Title: At5g07330 (At5g07330) in Arabidopsis thaliana

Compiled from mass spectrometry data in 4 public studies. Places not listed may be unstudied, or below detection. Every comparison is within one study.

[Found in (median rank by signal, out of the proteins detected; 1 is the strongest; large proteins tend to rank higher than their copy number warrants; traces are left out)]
- seed: #610 of 4400 (2 studies, 380 to 830)
- dry seed: #1700 of 2800 (1 study)

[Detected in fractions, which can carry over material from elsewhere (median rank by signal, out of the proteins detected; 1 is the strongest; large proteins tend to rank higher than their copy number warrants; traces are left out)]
- seed, polysomes: #440 of 5300 (1 study)
- seed, monosomes: #1200 of 6300 (1 study)

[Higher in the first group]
- Cvi-0 vs Col-0, imbibed seeds, monosomal fraction — seeds of Arabidopsis thaliana accession Cvi-0 vs seeds of Arabidopsis thaliana accession Col-0 — 3× (n=3)
- Cvi-0 vs Col-0, imbibed seeds, polysomal fraction — seeds of Arabidopsis thaliana accession Cvi-0 vs seeds of Arabidopsis thaliana accession Col-0 — 1.9× (n=3)